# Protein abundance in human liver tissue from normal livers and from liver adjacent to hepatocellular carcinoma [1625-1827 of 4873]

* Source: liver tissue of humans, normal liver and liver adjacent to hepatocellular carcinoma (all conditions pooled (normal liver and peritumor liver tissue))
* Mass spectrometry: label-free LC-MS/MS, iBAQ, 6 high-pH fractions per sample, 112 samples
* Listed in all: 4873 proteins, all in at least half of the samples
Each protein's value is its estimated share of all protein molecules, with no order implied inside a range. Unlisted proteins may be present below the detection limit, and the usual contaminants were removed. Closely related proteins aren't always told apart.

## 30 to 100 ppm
{"gene": "ABHD6", "accession": "Q9BV23", "protein": "Monoacylglycerol lipase ABHD6"}
{"gene": "ACACB", "accession": "O00763", "protein": "Acetyl-CoA carboxylase 2"}
{"gene": "ACLY", "accession": "P53396", "protein": "ATP-citrate synthase"}
{"gene": "ADHFE1", "accession": "Q8IWW8", "protein": "Hydroxyacid-oxoacid transhydrogenase, mitochondrial"}
{"gene": "AGPS", "accession": "O00116", "protein": "Alkyldihydroxyacetonephosphate synthase, peroxisomal"}
{"gene": "AKR1B10", "accession": "O60218", "protein": "Aldo-keto reductase family 1 member B10"}
{"gene": "ALDH16A1", "accession": "Q8IZ83", "protein": "Aldehyde dehydrogenase family 16 member A1"}
{"gene": "AP1G1", "accession": "O43747", "protein": "AP-1 complex subunit gamma-1"}
{"gene": "APOA4", "accession": "P06727", "protein": "Apolipoprotein A-IV"}
{"gene": "APOL2", "accession": "Q9BQE5", "protein": "Apolipoprotein L2"}
{"gene": "ARMT1", "accession": "Q9H993", "protein": "Damage-control phosphatase ARMT1"}
{"gene": "ARPC5L", "accession": "Q9BPX5", "protein": "Actin-related protein 2/3 complex subunit 5-like protein"}
{"gene": "ATP6V1B2", "accession": "P21281", "protein": "V-type proton ATPase subunit B, brain isoform"}
{"gene": "ATPAF2", "accession": "Q8N5M1", "protein": "ATP synthase mitochondrial F1 complex assembly factor 2"}
{"gene": "BANF1", "accession": "O75531", "protein": "Barrier-to-autointegration factor"}
{"gene": "BCAM", "accession": "P50895", "protein": "Basal cell adhesion molecule"}
{"gene": "BCS1L", "accession": "Q9Y276", "protein": "Mitochondrial chaperone BCS1"}
{"gene": "BUB3", "accession": "O43684", "protein": "Mitotic checkpoint protein BUB3"}
{"gene": "C5", "accession": "P01031", "protein": "Complement C5"}
{"gene": "C8G", "accession": "P07360", "protein": "Complement component C8 gamma chain"}
{"gene": "CAPRIN1", "accession": "Q14444", "protein": "Caprin-1"}
{"gene": "CARHSP1", "accession": "Q9Y2V2", "protein": "Calcium-regulated heat-stable protein 1"}
{"gene": "CASK", "accession": "O14936", "protein": "Peripheral plasma membrane protein CASK"}
{"gene": "CDO1", "accession": "Q16878", "protein": "Cysteine dioxygenase type 1"}
{"gene": "CHCHD2/CHCHD2P9", "accession": "Q9Y6H1", "protein": "Coiled-coil-helix-coiled-coil-helix domain-containing protein 2"}
{"gene": "CLPP", "accession": "Q16740", "protein": "ATP-dependent Clp protease proteolytic subunit, mitochondrial"}
{"gene": "CLPTM1", "accession": "O96005", "protein": "Putative lipid scramblase CLPTM1"}
{"gene": "CMAS", "accession": "Q8NFW8", "protein": "N-acylneuraminate cytidylyltransferase"}
{"gene": "COQ5", "accession": "Q5HYK3", "protein": "2-methoxy-6-polyprenyl-1,4-benzoquinol methylase, mitochondrial"}
{"gene": "COQ6", "accession": "Q9Y2Z9", "protein": "Ubiquinone biosynthesis monooxygenase COQ6, mitochondrial"}
{"gene": "COQ8A", "accession": "Q8NI60", "protein": "Atypical kinase COQ8A, mitochondrial"}
{"gene": "CPNE1", "accession": "Q99829", "protein": "Copine-1"}
{"gene": "CPOX", "accession": "P36551", "protein": "Oxygen-dependent coproporphyrinogen-III oxidase, mitochondrial"}
{"gene": "CPVL", "accession": "Q9H3G5", "protein": "Probable serine carboxypeptidase CPVL"}
{"gene": "CTBP1", "accession": "Q13363", "protein": "C-terminal-binding protein 1"}
{"gene": "CYP2J2", "accession": "P51589", "protein": "Cytochrome P450 2J2"}
{"gene": "DCAKD", "accession": "Q8WVC6", "protein": "Dephospho-CoA kinase domain-containing protein"}
{"gene": "DCUN1D1", "accession": "Q96GG9", "protein": "DCN1-like protein 1"}
{"gene": "DDAH2", "accession": "O95865", "protein": "Putative hydrolase DDAH2"}
{"gene": "DDX1", "accession": "Q92499", "protein": "ATP-dependent RNA helicase DDX1"}
{"gene": "DGAT1", "accession": "O75907", "protein": "Diacylglycerol O-acyltransferase 1"}
{"gene": "DHX15", "accession": "O43143", "protein": "ATP-dependent RNA helicase DHX15"}
{"gene": "DIAPH1", "accession": "O60610", "protein": "Protein diaphanous homolog 1"}
{"gene": "DNAJB12", "accession": "Q9NXW2", "protein": "DnaJ homolog subfamily B member 12"}
{"gene": "DNM2", "accession": "P50570", "protein": "Dynamin-2"}
{"gene": "DPP7", "accession": "Q9UHL4", "protein": "Dipeptidyl peptidase 2"}
{"gene": "DPYSL3", "accession": "Q14195", "protein": "Dihydropyrimidinase-related protein 3"}
{"gene": "EEF1E1", "accession": "O43324", "protein": "Eukaryotic translation elongation factor 1 epsilon-1"}
{"gene": "EFHD1", "accession": "Q9BUP0", "protein": "EF-hand domain-containing protein D1"}
{"gene": "EFTUD2", "accession": "Q15029", "protein": "116 kDa U5 small nuclear ribonucleoprotein component"}
{"gene": "EHD1", "accession": "Q9H4M9", "protein": "EH domain-containing protein 1"}
{"gene": "EI24", "accession": "O14681", "protein": "Etoposide-induced protein 2.4 homolog"}
{"gene": "EIF2S2", "accession": "P20042", "protein": "Eukaryotic translation initiation factor 2 subunit 2"}
{"gene": "EIF3J", "accession": "O75822", "protein": "Eukaryotic translation initiation factor 3 subunit J"}
{"gene": "EIF4G1", "accession": "Q04637", "protein": "Eukaryotic translation initiation factor 4 gamma 1"}
{"gene": "EMD", "accession": "P50402", "protein": "Emerin"}
{"gene": "EPS8L2", "accession": "Q9H6S3", "protein": "Epidermal growth factor receptor kinase substrate 8-like protein 2"}
{"gene": "EZR", "accession": "P15311", "protein": "Ezrin"}
{"gene": "FAF2", "accession": "Q96CS3", "protein": "FAS-associated factor 2"}
{"gene": "FAM114A1", "accession": "Q8IWE2", "protein": "Protein NOXP20"}
{"gene": "FKBP1A", "accession": "P62942", "protein": "Peptidyl-prolyl cis-trans isomerase FKBP1A"}
{"gene": "FKBP5", "accession": "Q13451", "protein": "Peptidyl-prolyl cis-trans isomerase FKBP5"}
{"gene": "FUOM", "accession": "A2VDF0", "protein": "Fucose mutarotase"}
{"gene": "G6PC1", "accession": "P35575", "protein": "Glucose-6-phosphatase catalytic subunit 1"}
{"gene": "GCAT", "accession": "O75600", "protein": "2-amino-3-ketobutyrate coenzyme A ligase, mitochondrial"}
{"gene": "GCLM", "accession": "P48507", "protein": "Glutamate--cysteine ligase regulatory subunit"}
{"gene": "GDI1", "accession": "P31150", "protein": "Rab GDP dissociation inhibitor alpha"}
{"gene": "GET3", "accession": "O43681", "protein": "ATPase GET3"}
{"gene": "GK/GK3", "accession": "P32189", "protein": "Glycerol kinase"}
{"gene": "GMFG", "accession": "O60234", "protein": "Glia maturation factor gamma"}
{"gene": "GMPPA", "accession": "Q96IJ6", "protein": "Mannose-1-phosphate guanylyltransferase regulatory subunit alpha"}
{"gene": "GNAO1", "accession": "P09471", "protein": "Guanine nucleotide-binding protein G(o) subunit alpha"}
{"gene": "GNG10", "accession": "P50151", "protein": "Guanine nucleotide-binding protein G(I)/G(S)/G(O) subunit gamma-10"}
{"gene": "GNG7", "accession": "O60262", "protein": "Guanine nucleotide-binding protein G(I)/G(S)/G(O) subunit gamma-7"}
{"gene": "GNPDA1", "accession": "P46926", "protein": "Glucosamine-6-phosphate deaminase 1"}
{"gene": "GOLIM4", "accession": "O00461", "protein": "Golgi integral membrane protein 4"}
{"gene": "GORASP2", "accession": "Q9H8Y8", "protein": "Golgi reassembly-stacking protein 2"}
{"gene": "GOSR2", "accession": "O14653", "protein": "Golgi SNAP receptor complex member 2"}
{"gene": "GPHN", "accession": "Q9NQX3", "protein": "Gephyrin"}
{"gene": "GPX3", "accession": "P22352", "protein": "Glutathione peroxidase 3"}
{"gene": "H1-5", "accession": "P16401", "protein": "Histone H1.5"}
{"gene": "HEXA", "accession": "P06865", "protein": "Beta-hexosaminidase subunit alpha"}
{"gene": "HLA-B", "accession": "P01889", "protein": "HLA class I histocompatibility antigen, B alpha chain"}
{"gene": "HNRNPH3", "accession": "P31942", "protein": "Heterogeneous nuclear ribonucleoprotein H3"}
{"gene": "HNRNPUL2", "accession": "Q1KMD3", "protein": "Heterogeneous nuclear ribonucleoprotein U-like protein 2"}
{"gene": "HP1BP3", "accession": "Q5SSJ5", "protein": "Heterochromatin protein 1-binding protein 3"}
{"gene": "HSD17B7", "accession": "P56937", "protein": "3-keto-steroid reductase/17-beta-hydroxysteroid dehydrogenase 7"}
{"gene": "IBA57", "accession": "Q5T440", "protein": "Iron-sulfur cluster assembly factor IBA57, mitochondrial"}
{"gene": "IDH3A", "accession": "P50213", "protein": "Isocitrate dehydrogenase [NAD] subunit alpha, mitochondrial"}
{"gene": "IFI30", "accession": "P13284", "protein": "Gamma-interferon-inducible lysosomal thiol reductase"}
{"gene": "IMPDH2", "accession": "P12268", "protein": "Inosine-5'-monophosphate dehydrogenase 2"}
{"gene": "ITPR2", "accession": "Q14571", "protein": "Inositol 1,4,5-trisphosphate-gated calcium channel ITPR2"}
{"gene": "IYD", "accession": "Q6PHW0", "protein": "Iodotyrosine deiodinase 1"}
{"gene": "KATNAL2", "accession": "Q8IYT4", "protein": "Katanin p60 ATPase-containing subunit A-like 2"}
{"gene": "KDELR1", "accession": "P24390", "protein": "ER lumen protein-retaining receptor 1"}
{"gene": "KRAS", "accession": "P01116", "protein": "GTPase KRas"}
{"gene": "LAMB2", "accession": "P55268", "protein": "Laminin subunit beta-2"}
{"gene": "LGALS3", "accession": "P17931", "protein": "Galectin-3"}
{"gene": "LGALS9", "accession": "O00182", "protein": "Galectin-9"}
{"gene": "LHPP", "accession": "Q9H008", "protein": "Phospholysine phosphohistidine inorganic pyrophosphate phosphatase"}
{"gene": "LMF2", "accession": "Q9BU23", "protein": "Lipase maturation factor 2"}
{"gene": "LRPAP1", "accession": "P30533", "protein": "Alpha-2-macroglobulin receptor-associated protein"}
{"gene": "LUC7L2", "accession": "Q9Y383", "protein": "Putative RNA-binding protein Luc7-like 2"}
{"gene": "LYPLA2", "accession": "O95372", "protein": "Acyl-protein thioesterase 2"}
{"gene": "MACROD1", "accession": "Q9BQ69", "protein": "ADP-ribose glycohydrolase MACROD1"}
{"gene": "MARS1", "accession": "P56192", "protein": "Methionine--tRNA ligase, cytoplasmic"}
{"gene": "MAT2B", "accession": "Q9NZL9", "protein": "Methionine adenosyltransferase 2 subunit beta"}
{"gene": "MATR3", "accession": "P43243", "protein": "Matrin-3"}
{"gene": "MCEE", "accession": "Q96PE7", "protein": "Methylmalonyl-CoA epimerase, mitochondrial"}
{"gene": "MECR", "accession": "Q9BV79", "protein": "Enoyl-[acyl-carrier-protein] reductase, mitochondrial"}
{"gene": "MIA3", "accession": "Q5JRA6", "protein": "Transport and Golgi organization protein 1 homolog"}
{"gene": "MIEN1", "accession": "Q9BRT3", "protein": "Migration and invasion enhancer 1"}
{"gene": "MRPL46", "accession": "Q9H2W6", "protein": "Large ribosomal subunit protein mL46"}
{"gene": "MT-ND1", "accession": "P03886", "protein": "NADH-ubiquinone oxidoreductase chain 1"}
{"gene": "MTHFS", "accession": "P49914", "protein": "5-formyltetrahydrofolate cyclo-ligase"}
{"gene": "MVD", "accession": "P53602", "protein": "Diphosphomevalonate decarboxylase"}
{"gene": "NAGS", "accession": "Q8N159", "protein": "N-acetylglutamate synthase, mitochondrial"}
{"gene": "NCEH1", "accession": "Q6PIU2", "protein": "Neutral cholesterol ester hydrolase 1"}
{"gene": "NDUFB2", "accession": "O95178", "protein": "NADH dehydrogenase [ubiquinone] 1 beta subcomplex subunit 2, mitochondrial"}
{"gene": "NHERF2", "accession": "Q15599", "protein": "Na(+)/H(+) exchange regulatory cofactor NHE-RF2"}
{"gene": "NMT1", "accession": "P30419", "protein": "Glycylpeptide N-tetradecanoyltransferase 1"}
{"gene": "NOP56", "accession": "O00567", "protein": "Nucleolar protein 56"}
{"gene": "NOP58", "accession": "Q9Y2X3", "protein": "Nucleolar protein 58"}
{"gene": "NPC2", "accession": "P61916", "protein": "NPC intracellular cholesterol transporter 2"}
{"gene": "NSFL1C", "accession": "Q9UNZ2", "protein": "NSFL1 cofactor p47"}
{"gene": "NUDC", "accession": "Q9Y266", "protein": "Nuclear migration protein nudC"}
{"gene": "OAS2", "accession": "P29728", "protein": "2'-5'-oligoadenylate synthase 2"}
{"gene": "OAT", "accession": "P04181", "protein": "Ornithine aminotransferase, mitochondrial"}
{"gene": "ODR4", "accession": "Q5SWX8", "protein": "Protein odr-4 homolog"}
{"gene": "OLFML1", "accession": "Q6UWY5", "protein": "Olfactomedin-like protein 1"}
{"gene": "ORMDL3", "accession": "Q8N138", "protein": "ORM1-like protein 3"}
{"gene": "OSBP", "accession": "P22059", "protein": "Oxysterol-binding protein 1"}
{"gene": "OXLD1", "accession": "Q5BKU9", "protein": "Oxidoreductase-like domain-containing protein 1"}
{"gene": "PACSIN2", "accession": "Q9UNF0", "protein": "Protein kinase C and casein kinase substrate in neurons protein 2"}
{"gene": "PHKA2", "accession": "P46019", "protein": "Phosphorylase b kinase regulatory subunit alpha, liver isoform"}
{"gene": "PHKG2", "accession": "P15735", "protein": "Phosphorylase b kinase gamma catalytic chain, liver/testis isoform"}
{"gene": "PHYHD1", "accession": "Q5SRE7", "protein": "Phytanoyl-CoA dioxygenase domain-containing protein 1"}
{"gene": "PLD3", "accession": "Q8IV08", "protein": "5'-3' exonuclease PLD3"}
{"gene": "PLGRKT", "accession": "Q9HBL7", "protein": "Plasminogen receptor (KT)"}
{"gene": "PLIN3", "accession": "O60664", "protein": "Perilipin-3"}
{"gene": "PLPBP", "accession": "O94903", "protein": "Pyridoxal phosphate homeostasis protein"}
{"gene": "PMM2", "accession": "O15305", "protein": "Phosphomannomutase 2"}
{"gene": "PPCS", "accession": "Q9HAB8", "protein": "Phosphopantothenate--cysteine ligase"}
{"gene": "PPL", "accession": "O60437", "protein": "Periplakin"}
{"gene": "PPP1CB", "accession": "P62140", "protein": "Serine/threonine-protein phosphatase PP1-beta catalytic subunit"}
{"gene": "PREP", "accession": "P48147", "protein": "Prolyl endopeptidase"}
{"gene": "PRKAB2", "accession": "O43741", "protein": "5'-AMP-activated protein kinase subunit beta-2"}
{"gene": "PRKDC", "accession": "P78527", "protein": "DNA-dependent protein kinase catalytic subunit"}
{"gene": "PRMT1", "accession": "Q99873", "protein": "Protein arginine N-methyltransferase 1"}
{"gene": "PSMC1", "accession": "P62191", "protein": "26S proteasome regulatory subunit 4"}
{"gene": "PSMD4", "accession": "P55036", "protein": "26S proteasome non-ATPase regulatory subunit 4"}
{"gene": "PSMD8", "accession": "P48556", "protein": "26S proteasome non-ATPase regulatory subunit 8"}
{"gene": "PSMF1", "accession": "Q92530", "protein": "Proteasome inhibitor PI31 subunit"}
{"gene": "RAB13", "accession": "P51153", "protein": "Ras-related protein Rab-13"}
{"gene": "RAB27A", "accession": "P51159", "protein": "Ras-related protein Rab-27A"}
{"gene": "RBBP9", "accession": "O75884", "protein": "Serine hydrolase RBBP9"}
{"gene": "RBM25", "accession": "P49756", "protein": "RNA-binding protein 25"}
{"gene": "RDH14", "accession": "Q9HBH5", "protein": "Retinol dehydrogenase 14"}
{"gene": "RHOB", "accession": "P62745", "protein": "Rho-related GTP-binding protein RhoB"}
{"gene": "RHOC", "accession": "P08134", "protein": "Rho-related GTP-binding protein RhoC"}
{"gene": "RPL39P5/RPL39", "accession": "Q59GN2", "protein": "Putative ribosomal protein eL39-like 5"}
{"gene": "RPS26/RPS26P11", "accession": "P62854", "protein": "Small ribosomal subunit protein eS26"}
{"gene": "RUVBL2", "accession": "Q9Y230", "protein": "RuvB-like 2"}
{"gene": "SAA4", "accession": "P35542", "protein": "Serum amyloid A-4 protein"}
{"gene": "SDF2L1", "accession": "Q9HCN8", "protein": "Stromal cell-derived factor 2-like protein 1"}
{"gene": "SDS", "accession": "P20132", "protein": "L-serine dehydratase/L-threonine deaminase"}
{"gene": "SEC24A", "accession": "O95486", "protein": "Protein transport protein Sec24A"}
{"gene": "SEL1L", "accession": "Q9UBV2", "protein": "Protein sel-1 homolog 1"}
{"gene": "SEPHS2", "accession": "Q99611", "protein": "Selenide, water dikinase 2"}
{"gene": "SERBP1", "accession": "Q8NC51", "protein": "SERPINE1 mRNA-binding protein 1"}
{"gene": "SHFL", "accession": "Q9NUL5", "protein": "Shiftless antiviral inhibitor of ribosomal frameshifting protein"}
{"gene": "SLC16A2", "accession": "P36021", "protein": "Monocarboxylate transporter 8"}
{"gene": "SLC25A42", "accession": "Q86VD7", "protein": "Mitochondrial coenzyme A transporter SLC25A42"}
{"gene": "SLC27A3", "accession": "Q5K4L6", "protein": "Long-chain fatty acid transport protein 3"}
{"gene": "SLC30A1", "accession": "Q9Y6M5", "protein": "Proton-coupled zinc antiporter SLC30A1"}
{"gene": "SLC35A3", "accession": "Q9Y2D2", "protein": "UDP-N-acetylglucosamine transporter"}
{"gene": "SLC38A4", "accession": "Q969I6", "protein": "Sodium-coupled neutral amino acid transporter 4"}
{"gene": "SNU13", "accession": "P55769", "protein": "NHP2-like protein 1"}
{"gene": "SNX1", "accession": "Q13596", "protein": "Sorting nexin-1"}
{"gene": "SNX6", "accession": "Q9UNH7", "protein": "Sorting nexin-6"}
{"gene": "SNX9", "accession": "Q9Y5X1", "protein": "Sorting nexin-9"}
{"gene": "SP100", "accession": "P23497", "protein": "Nuclear autoantigen Sp-100"}
{"gene": "SRP14", "accession": "P37108", "protein": "Signal recognition particle 14 kDa protein"}
{"gene": "STX12", "accession": "Q86Y82", "protein": "Syntaxin-12"}
{"gene": "SUGT1", "accession": "Q9Y2Z0", "protein": "Protein SGT1 homolog"}
{"gene": "SULT1B1", "accession": "O43704", "protein": "Sulfotransferase 1B1"}
{"gene": "SULT1E1", "accession": "P49888", "protein": "Sulfotransferase 1E1"}
{"gene": "TFR2", "accession": "Q9UP52", "protein": "Transferrin receptor protein 2"}
{"gene": "TMEM176B", "accession": "Q3YBM2", "protein": "Transmembrane protein 176B"}
{"gene": "TMEM70", "accession": "Q9BUB7", "protein": "Transmembrane protein 70, mitochondrial"}
{"gene": "TOMM5", "accession": "Q8N4H5", "protein": "Mitochondrial import receptor subunit TOM5 homolog"}
{"gene": "TPD52L2", "accession": "O43399", "protein": "Tumor protein D54"}
{"gene": "TPSAB1/TPSB2", "accession": "Q15661", "protein": "Tryptase alpha/beta-1"}
{"gene": "TSPAN6", "accession": "O43657", "protein": "Tetraspanin-6"}
{"gene": "TSPAN8", "accession": "P19075", "protein": "Tetraspanin-8"}
{"gene": "TTLL12", "accession": "Q14166", "protein": "Tubulin--tyrosine ligase-like protein 12"}
{"gene": "UAP1", "accession": "Q16222", "protein": "UDP-N-acetylhexosamine pyrophosphorylase"}
{"gene": "UFL1", "accession": "O94874", "protein": "E3 UFM1-protein ligase 1"}
{"gene": "UGT2A3", "accession": "Q6UWM9", "protein": "UDP-glucuronosyltransferase 2A3"}
{"gene": "USP14", "accession": "P54578", "protein": "Ubiquitin carboxyl-terminal hydrolase 14"}
{"gene": "VWA8", "accession": "A3KMH1", "protein": "von Willebrand factor A domain-containing protein 8"}
{"gene": "WDFY1", "accession": "Q8IWB7", "protein": "WD repeat and FYVE domain-containing protein 1"}
{"gene": "XPO1", "accession": "O14980", "protein": "Exportin-1"}